## Mus musculus Rab31, Ras-related protein Rab-31

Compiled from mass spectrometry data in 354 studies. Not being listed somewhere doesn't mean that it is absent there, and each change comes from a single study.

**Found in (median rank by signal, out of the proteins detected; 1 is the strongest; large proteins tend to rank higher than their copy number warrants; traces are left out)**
• astrocytes	no. 580 of 6800 (2 studies, 320 to 850)
• mast cells	no. 590 of 6600 (1 study)
• peritoneal macrophages	no. 760 of 6800 (1 study)
• cortical cultures	no. 630 of 4200 (1 study)
• spinal cord neural stem cells	no. 720 of 5400 (1 study)
• cardiac outflow tract	no. 780 of 6200 (1 study)
• cortical cultures (Mus musculus with Human alphaherpesvirus 1)	no. 680 of 4100 (1 study)
• cultured microglia	no. 890 of 7000 (1 study)
• Hoxb8-derived neutrophils	no. 690 of 3900 (1 study)
• neural stem cells	no. 730 of 4000 (3 studies, 630 to 3500)
• primary myoblasts	no. 890 of 5000 (2 studies, 870 to 920)
• C2C12 myotubes	no. 780 of 3800 (3 studies, 630 to 2800)
• mixed forebrain culture	no. 770 of 3300 (1 study)
• bone marrow neutrophils	no. 840 of 3700 (4 studies, 550 to 1400)
• macrophages	no. 1000 of 5500 (2 studies, 730 to 1300)
• cortico-hippocampal neurons	no. 870 of 3800 (1 study)
• lung neutrophils	no. 940 of 4000 (2 studies, 780 to 1100)
• microglia	no. 1200 of 6100 (8 studies, middle half 1100 to 1500)
• ML-1 cells	no. 1300 of 7000 (1 study)
• IMG microglial cells	no. 1400 of 7700 (2 studies, 1300 to 1400)
• tenocytes	no. 1200 of 6200 (1 study)
• peritoneal mast cells	no. 1100 of 4700 (1 study)
• cortical astrocytes	no. 1300 of 6500 (1 study)
• RAW264.7 cells	no. 1200 of 4900 (5 studies, 810 to 1600)
• spinal cord macrophages	no. 1600 of 8400 (1 study)
• immortalized bone marrow-derived macrophages	no. 1200 of 4400 (5 studies, 920 to 2100)
• Hoxb8 progenitor cells	no. 1200 of 4800 (1 study)
• orthotopic ovarian tumor	no. 560 of 930 (1 study)
• bone marrow-derived macrophages	no. 1100 of 3600 (13 studies, middle half 920 to 1300)
• nucleus accumbens	no. 1100 of 3400 (2 studies, 230 to 2000)
• cortex	no. 1500 of 5400 (2 studies, 930 to 2000)
• Hoxb8-derived macrophages	no. 1300 of 4300 (1 study)
• liver-recruited macrophages	no. 1400 of 4600 (1 study)
• alveolar macrophages	no. 1300 of 4000 (1 study)
• J774A.1 cells	no. 1600 of 5900 (1 study)
• midbrain	no. 1500 of 5100 (1 study)
• gonadal white adipocytes	no. 1900 of 7600 (1 study)
• dorsal root ganglion macrophages	no. 920 of 1900 (1 study)
• granulosa cells	no. 1200 of 3200 (1 study)
• RAW264.7 cells (Mus musculus with Streptococcus suis)	no. 1200 of 2800 (1 study)
• LLC cells	no. 1600 of 5500 (1 study)
• C2C12 cells	no. 1700 of 6100 (2 studies, 1000 to 2400)
• spinal cord	no. 1300 of 3500 (3 studies, 1300 to 2000)
• BV-2 cells	no. 1700 of 6100 (4 studies, 1400 to 2900)
• liver sinusoidal endothelial cells	no. 1800 of 6500 (1 study)
• preosteoclasts	no. 1700 of 5600 (1 study)
• osteoclasts	no. 1300 of 3400 (1 study)
• dentate gyrus	no. 1500 of 4700 (1 study)
• splenic red pulp macrophages	no. 1800 of 6400 (1 study)
• testis	no. 1700 of 5500 (8 studies, middle half 1600 to 2000)
• cecal submucosal edema	no. 1000 of 2100 (1 study)
• mammary xenograft tumor (Homo sapiens with Mus musculus)	no. 2100 of 8100 (1 study)
• E0771 cells	no. 1800 of 6000 (1 study)
• Hepa 1-6 cells	no. 1800 of 6100 (2 studies, 1200 to 2500)
• hippocampal neurons	no. 2000 of 7300 (2 studies, 1400 to 2700)
• ventral tegmental area	no. 1300 of 3200 (1 study)
• cerebral microvessels	no. 1100 of 2300 (1 study)
• pericytes	no. 1700 of 5000 (1 study)
• bone marrow-derived macrophages (Mus musculus with Mycobacterium avium)	no. 1100 of 2100 (1 study)
• immortalized macrophages	no. 1400 of 3400 (2 studies, 1200 to 1600)
• NIH-3T3 cells	no. 1700 of 4900 (5 studies, 920 to 2400)
• blood myeloid cells	no. 2000 of 6000 (1 study)
• hematopoietic progenitor cells	no. 2100 of 6600 (1 study)
• peritoneal exudate cells	no. 1800 of 4700 (1 study)
• cerebellum	no. 2100 of 6300 (6 studies, 1100 to 2800)
• corpus callosum	no. 1900 of 5100 (2 studies, 910 to 2800)
• BMA3.1A7 cells	no. 2000 of 5500 (1 study)
• EpH4 cells	no. 1100 of 1800 (1 study)
• calvarial osteoblasts	no. 1900 of 4800 (1 study)
• brainstem	no. 1900 of 5000 (2 studies, 1300 to 2500)
• embryonic fibroblasts	no. 2200 of 6400 (18 studies, middle half 1900 to 3300)
• Y1 cells	no. 1600 of 3400 (1 study)
• mesangial cells	no. 1600 of 3500 (1 study)
• hepatoma cells	no. 2600 of 8600 (1 study)
• AML cells	no. 2100 of 5600 (1 study)
• synovial fluid	no. 1300 of 2000 (1 study)
• fibroblasts	no. 2300 of 6400 (2 studies, 1700 to 2900)
• RIL-175 cells	no. 1300 of 1900 (1 study)
• cortical neurons	no. 2100 of 5200 (8 studies, middle half 1500 to 2200)
• glomerulus	no. 2300 of 6200 (4 studies, 1100 to 3300)
• MH22a cells	no. 2300 of 6300 (1 study)
• bone marrow monocytes	no. 1900 of 4100 (1 study)
• CLU177 cells	no. 1900 of 4100 (1 study)
• forebrain	no. 2600 of 7600 (1 study)
• lung adenocarcinoma cells	no. 2200 of 5500 (1 study)
• hypothalamus	no. 2400 of 6300 (5 studies, 1000 to 3700)
• bone marrow-derived dendritic cells (Mus musculus with Murine coronavirus)	no. 1500 of 2600 (1 study)
• pulmonary artery smooth muscle cells	no. 1400 of 2200 (1 study)
• pancreatic cancer cells	no. 2600 of 7100 (1 study)
• brain	no. 2400 of 5900 (29 studies, middle half 2200 to 2900)
• N9 microglia	no. 2500 of 6300 (1 study)
• bone marrow-derived dendritic cells	no. 1700 of 2900 (2 studies, 1400 to 2000)
• muscle stem cells	no. 2700 of 6900 (1 study)
• thalamus	no. 3000 of 8800 (1 study)
• lung	no. 2600 of 6300 (13 studies, middle half 2300 to 3400)
• 3T3-L1 adipocytes	no. 1800 of 3000 (1 study)
• lung fibroblasts	no. 2800 of 7100 (1 study)
• hippocampus	no. 2300 of 5000 (26 studies, middle half 1800 to 3000)
• Pfa1 embryonic fibroblasts	no. 1800 of 2800 (1 study)
• cerebral cortex	no. 2700 of 6300 (11 studies, middle half 2200 to 2900)
• superior mesenteric artery	no. 1700 of 2400 (1 study)
• mIMCD3 cells	no. 2500 of 5400 (1 study)
• glomerular endothelial cells	no. 2200 of 4000 (1 study)
• gastric epithelial cells	no. 2300 of 4400 (1 study)
• KP-1 cells	no. 2100 of 3600 (1 study)
• pancreatic cancer organoids	no. 2500 of 5100 (1 study)
• inhibitory forebrain neurons	no. 2100 of 3800 (1 study)
• B16-F10 cells	no. 3000 of 7400 (1 study)
• brain endothelial cells	no. 2800 of 6400 (2 studies, 2700 to 2800)
• MPC3 cells	no. 1800 of 2500 (1 study)
• ovary	no. 2900 of 6900 (2 studies, 2600 to 3200)
• cytotoxic T cells	no. 2900 of 6800 (2 studies, 2800 to 2900)
• spinal cord stem cell cultures	no. 2400 of 4900 (1 study)
• bone marrow inflammatory monocytes	no. 2900 of 6700 (1 study)
• B16 cells	no. 2600 of 5600 (1 study)
• glomeruli	no. 3500 of 9700 (1 study)
• striatum	no. 2900 of 6500 (5 studies, 1800 to 4300)
• bone marrow	no. 2800 of 6200 (3 studies, 1500 to 3600)
• femur	no. 2800 of 6200 (1 study)
• prefrontal cortex	no. 2700 of 5600 (4 studies, 2400 to 2900)
• cortical GFP-negative cells	no. 2300 of 3900 (2 studies, 1800 to 2800)
• dentate gyrus granule cell layer	no. 2300 of 3700 (1 study)
• forepaw	no. 2200 of 3500 (1 study)
• MEF cells	no. 2600 of 5100 (1 study)
• heart	no. 2700 of 5300 (2 studies, 2300 to 3100)
• hippocampal CA pyramidal cell layer	no. 2300 of 3800 (1 study)
• embryonic cerebral cortex	no. 2900 of 6200 (2 studies, 2200 to 3600)
• neural progenitor cells	no. 3000 of 6300 (1 study)
• pelvis	no. 3000 of 6100 (1 study)
• frontal cortex	no. 2800 of 5400 (2 studies, 2700 to 2900)
• blood basophils	no. 2300 of 3700 (1 study)
• forearm bone	no. 3100 of 6400 (1 study)
• iKras PDAC cells	no. 2800 of 5100 (1 study)
• liver	no. 3400 of 7500 (6 studies, 2100 to 5500)
• small cell lung cancer cells	no. 3000 of 5700 (1 study)
• embryonic stem cells	no. 2800 of 5000 (5 studies, 2100 to 4400)
• primary neurons	no. 3800 of 9200 (1 study)
• KPK cells	no. 2400 of 3700 (1 study)
• back skin	no. 2400 of 3600 (1 study)
• cortical neurons (Mus musculus with West Nile virus)	no. 2800 of 4800 (1 study)
• NCU10K cells	no. 2400 of 3600 (1 study)
• blood progenitor cells	no. 3800 of 8300 (1 study)
• LM3 cells	no. 3200 of 5800 (1 study)
• kidney glomerulus	no. 3900 of 8800 (1 study)
• visceral adipose tissue	no. 3900 of 8700 (1 study)
• thoracic aorta	no. 3800 of 7900 (1 study)
• calvaria	no. 2900 of 4600 (1 study)
• skin fibroblasts	no. 3100 of 5400 (1 study)
• spleen	no. 3900 of 8200 (6 studies, 2300 to 5100)
• subcutaneous adipose tissue	no. 4100 of 8700 (1 study)
• sciatic nerve	no. 3600 of 6700 (4 studies, 1800 to 4300)
• colon	no. 3800 of 7500 (3 studies, 1700 to 3900)
• colon epithelial cells	no. 3000 of 4700 (1 study)
• epididymal white adipose tissue	no. 3300 of 5300 (2 studies, 2800 to 3700)
• Ba/F3 cells	no. 3400 of 5300 (2 studies, 3300 to 3400)
• skin	no. 3400 of 5500 (2 studies, 1500 to 5300)
• podocytes	no. 4000 of 7400 (1 study)
• brown adipose tissue	no. 3800 of 6600 (2 studies, 2900 to 4800)
• neocortex	no. 3500 of 5100 (1 study)
• skeletal muscle	no. 4200 of 7500 (2 studies, 4100 to 4300)
• dorsal root ganglion	no. 4600 of 8800 (2 studies, 4400 to 4800)
• cardiomyocytes	no. 3600 of 5500 (1 study)
• lung tumor	no. 3800 of 5500 (1 study)
• MutuDC cells	no. 4200 of 6400 (1 study)
• embryo	no. 3900 of 5700 (1 study)
• hepatocytes	no. 4500 of 7100 (2 studies, 4300 to 4700)
• NSC-34 cells	no. 4300 of 6300 (1 study)
• subcutaneous white adipose tissue	no. 4200 of 6100 (3 studies, 1600 to 4500)
• stomach	no. 4800 of 7700 (3 studies, 2100 to 5500)
• paw skin	no. 4600 of 6900 (2 studies, 4200 to 4900)
• large intestine	no. 4800 of 7300 (1 study)
• hippocampal graft (Homo sapiens with Mus musculus)	no. 4900 of 7600 (1 study)
• spermatogonia	no. 4900 of 7300 (1 study)
• kidney	no. 5000 of 7300 (6 studies, 2000 to 5700)
• MIN6 cells	no. 5700 of 8300 (1 study)

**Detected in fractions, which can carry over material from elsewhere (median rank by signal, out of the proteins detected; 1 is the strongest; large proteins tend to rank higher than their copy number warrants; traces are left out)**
• bone marrow-derived macrophages, phagosomes	no. 260 of 2100 (1 study)
• brain endothelial cells, extracellular vesicles	no. 530 of 4900 (1 study)
• bone marrow, membranes	no. 710 of 8500 (1 study)
• brain, myelin	no. 250 of 1000 (1 study)
• B16-F10 cells, extracellular vesicles	no. 300 of 1300 (1 study)
• brain and spinal cord, myelin	no. 600 of 4400 (1 study)
• dermal microvascular endothelial cells, extracellular vesicles	no. 540 of 3300 (1 study)
• RAW264.7 cells, phagosomes	no. 550 of 2800 (1 study)
• C2C12 cells, cytoplasm	no. 1000 of 6900 (1 study)
• J774 macrophages, light membranes	no. 710 of 3100 (1 study)
• E0771 LM2 cells, plasma membrane	no. 870 of 3300 (1 study)
• spinal cord, insoluble fraction	no. 1000 of 3800 (1 study)
• cortical neuron neurites, neurites	no. 1300 of 4500 (1 study)
• mesothelial cells, membranes	no. 1600 of 6000 (1 study)
• brain microvessels, microvascular fragments	no. 2100 of 9100 (1 study)
• cerebral cortex, synaptosomes	no. 2100 of 8100 (1 study)
• hippocampus, synaptosomes	no. 2200 of 8100 (1 study)
• cerebral cortex, synaptoneurosomes	no. 2500 of 8600 (1 study)

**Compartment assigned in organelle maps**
• plasma membrane	liver

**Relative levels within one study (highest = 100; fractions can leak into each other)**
• mesangial cells 100, glomerular endothelial cells 63, podocytes 29
• cultured microglia 100, microglia 46, BV-2 cells 43
• brain 100, kidney 37, liver 36
• brain 100, lung 72, bone marrow 60, spleen 53, down to heart 22
• dorsal spinal cord 100, paw skin 25, sciatic nerve 25, dorsal root ganglion 21
• fractions of 4T1 cells: small extracellular vesicles 100, large extracellular vesicles 50, 2800 g pellet 33, blebbisomes 31, down to motile vesicles 18

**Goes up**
• anti-CD40 + IL-4 (40 h) vs naive [B cells purified from lymph nodes of adult C57BL/6 mice]: 2.1x (n=3)
• anti-IgM + IL-4 (40 h) vs naive [B cells purified from lymph nodes of adult C57BL/6 mice]: 2.8x (n=3)
• C. rodentium-attached vs non-attached cells, wild-type infection at 6 dpi [EpCAM+ colonic epithelial cells sorted from distal colon of C57BL/6 mice]: 1.8x (n=3)
• C. rodentium-attached vs non-attached cells, CRM12 infection at 6 dpi [EpCAM+ colonic epithelial cells sorted from distal colon of C57BL/6 mice]: 1.6x (n=3)
• CYLD-deficient vs wild-type, day 3 of reprogramming [mouse embryonic fibroblasts and early iPSC colonies during reprogramming with Yamanaka factors]: 1.6x (n=3)
• Clpp knockout vs control, both with non-targeting siRNA [immortalized mouse embryonic fibroblasts]: quantified only in CLPP KO (n=3)
• Lonp1 siRNA knockdown (48 h) vs non-targeting siRNA [immortalized mouse embryonic fibroblasts]: quantified only in LONP1 KD (n=3)
• 72 h vs 0 h [mouse embryonic stem cell-derived gastruloids]: 1.8x (n=3)
• 120 h vs 0 h [mouse embryonic stem cell-derived gastruloids]: 2.2x (n=3)
• day 4 neutrophils vs day 0 progenitors, control cells [neutrophils differentiated from mouse Hoxb8 cells for 4 days vs mouse Hoxb8 cell-derived progenitors, before differentiation]: 2.4x (n=3)
• sepsis-associated acute kidney injury vs sepsis without kidney injury, both 24 h after LPS [kidney of adult male C57BL/6 mice]: 1.8x (n=6)
• liver-specific Uox knockout vs control [kidney of mice with hepatocyte-specific Uox deletion and control mice]: 1.7x (n=6)
• CCl4 vs olive oil control [liver of male C57BL/6 mice]: 2.1x (n=3)
• hepatocyte Tsc1 knockout with RagA GTP vs wild type [livers of adult female mice after 24 h fasting]: 1.5x (n=4)
• old (24 months) vs young (3 months) [whole lung of C57BL/6 mice]: quantified only in old (n=4)
• 32 °C vs 37 °C, both in 350 mOsm/l medium [quiescent primary lung fibroblasts from mice, grown to confluence in culture]: 1.7x (n=2)
• osmotic stress (sucrose 450 mosm/L, 24 h) vs control medium, both mock transfected [mouse embryonic fibroblast (MEF) cells]: 1.7x (n=5)
• P0 vs E17 [neocortex lysate of CD-1 mice]: 1.7x (n=3)
• Erk1 R84H vs wild-type Erk1, day 3 [NIH3T3 mouse fibroblast stable clones expressing human Erk1]: 1.7x (n=3)
• cerulein-induced acute pancreatitis vs sham [pancreas of mice]: 1.9x (n=6)
• beta-cell Vps41 knockout vs floxed control [pancreatic islets of female mice]: 3.7x (n=3)
• IFN-γ activation vs resting [phagosomes isolated from RAW264.7 mouse macrophages]: 2.3x (n=3)
• imiquimod with vehicle gel vs vehicle gel only [back skin of adult mice]: 2.2x (n=6)
• NHWD870 (4 mg/kg, 3 weeks) vs untreated [testis of six-week-old male C57 mice]: 1.5x (n=3)

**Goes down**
• Myc knockout vs control [splenic follicular B cells from mice, sorted and activated in culture with anti-IgM and IL-4 for 24 h]: 2.2x (n=3)
• rapamycin vs no rapamycin, both with anti-IgM + anti-CD40 + IL-4 [primary B cells from mouse lymph nodes, activated in culture]: quantified only in IgM+CD40+IL-4 (n=3)
• CRM12 C. rodentium-attached cells (6 dpi) vs uninfected [EpCAM+ colonic epithelial cells sorted from distal colon of C57BL/6 mice]: 1.3x (n=3)
• day 3 vs day 0 of reprogramming, wild-type [mouse embryonic fibroblasts and early iPSC colonies during reprogramming with Yamanaka factors]: 1.6x (n=3)
• LPS (24 h) vs untreated, in wild type cells [immortalized adult-derived mouse microglial (IMG) cells]: 1.6x (n=3)
• LPS (6 h) vs untreated [immortalized mouse macrophages (wild type)]: 2.1x (n=3)
• LPS (24 h) vs untreated [immortalized mouse macrophages (wild type)]: 2.7x (n=3)
• LPS (24 h) vs untreated, in MARCKS knockout cells [immortalized mouse macrophages with CRISPR MARCKS knockout]: 1.8x (n=3)
• wild-type Citrobacter rodentium infection vs uninfected [intestinal epithelial cells isolated from the colon of mice]: 1.6x (n=2)
• NPLC0393 vs no NPLC0393, both with CCl4 [liver of male C57BL/6 mice]: 1.6x (n=3)
• 4F mini-oocytes (day 21) vs in vivo fully grown oocytes [oocyte-like cells (mini-oocytes) induced in culture from mouse embryonic stem cells vs fully grown oocytes collected from ovaries of mice]: 4.3x (n=3)
• 8F mini-oocytes (day 21) vs in vivo fully grown oocytes [oocyte-like cells (mini-oocytes) induced in culture from mouse embryonic stem cells vs fully grown oocytes collected from ovaries of mice]: 2x (n=3)

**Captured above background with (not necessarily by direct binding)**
• 10 µM sterculic acid vs vehicle, no LPS [streptavidin pull-downs of biotin-tetrazine clicked proteins from mouse DC2.4 dendritic cells]: 2.4x (n=3)
• 10 µM sterculic acid vs vehicle, both after 100 ng/mL LPS for 24 h [streptavidin pull-downs of biotin-tetrazine clicked proteins from mouse DC2.4 dendritic cells]: 2.2x (n=3)

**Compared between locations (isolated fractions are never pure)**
• MoVes vs small EVs [extracellular vesicles from mouse 4T1 breast cancer cells]: 5x lower (n=3)
• MoVes vs large EVs [extracellular vesicles from mouse 4T1 breast cancer cells]: 3.3x lower (n=3)
• brain capillary fraction vs whole brain lysate [Mus musculus]: 2.1x lower (n=4)
• dorsal spinal cord vs dorsal root ganglia [Mus musculus]: 4.7x higher (n=6)
• kidney vs brain [Mus musculus]: 2.7x lower (n=2)
• liver vs brain [Mus musculus]: 2.8x lower (n=2)
• lung vs liver, ZT7 [Mus musculus nuclear extract]: 8.6x higher (n=3)
• lung vs liver, ZT10 [Mus musculus nuclear extract]: 4.4x higher (n=3)
• mesangial cells vs endothelial cells [Mus musculus]: 1.6x higher (n=5)
• sorted mast cells vs total peritoneal exudate cells [Mus musculus]: 2.3x higher (n=6)
• pDC vs cDC2 [Mus musculus]: 30x lower (n=4)
• podocytes vs endothelial cells [Mus musculus]: 2.1x lower (n=5)
• outer nuclear layer vs photoreceptor segments, in control mice [Mus musculus]: 2.8x higher (n=6)

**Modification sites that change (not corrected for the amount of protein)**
• S36 phosphorylation (Q921E2): 450 mOsm/l medium vs 350 mOsm/l control, both at 37 °C [quiescent primary lung fibroblasts from mice, grown to confluence in culture]: 1.4x higher (n=2)
• S36 phosphorylation (Q921E2): 32 °C vs 37 °C, both in 350 mOsm/l medium [quiescent primary lung fibroblasts from mice, grown to confluence in culture]: 2.2x higher (n=2)
• S36 phosphorylation (Q921E2): day 3 vs day 1 after plating, wild-type Erk1 [mouse NIH3T3 cell clones stably expressing human Erk1]: 2x lower (n=3)
• S36 phosphorylation (Q921E2): Fgfr2 lacking exon 18 overexpression vs GFP [mouse NMuMG mammary epithelial cells stably expressing the indicated construct]: 2.8x higher (n=4)